# serpinb1l1 (Leukocyte elastase inhibitor) in Danio rerio

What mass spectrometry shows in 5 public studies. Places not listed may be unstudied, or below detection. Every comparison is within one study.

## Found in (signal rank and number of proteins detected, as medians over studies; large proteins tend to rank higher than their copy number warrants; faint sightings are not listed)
gastrointestinal tract — no. 220 of 1700 (1 study)
atrium — no. 1300 of 5300 (1 study)
ventricle — no. 1400 of 5000 (1 study)
sperm — no. 1300 of 4700 (1 study)
PAC2 cells — no. 2200 of 6400 (1 study)
liver — no. 2400 of 5200 (1 study)

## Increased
day 28 (late stationary phase) vs day 4 (early exponential phase), in zebrafish PAC2 embryonic cell line cultured cells: 1.8x (n=3)
day 18 (early stationary phase) vs day 7 (mid-exponential phase), in zebrafish PAC2 embryonic cell line cultured cells: 1.8x (n=3)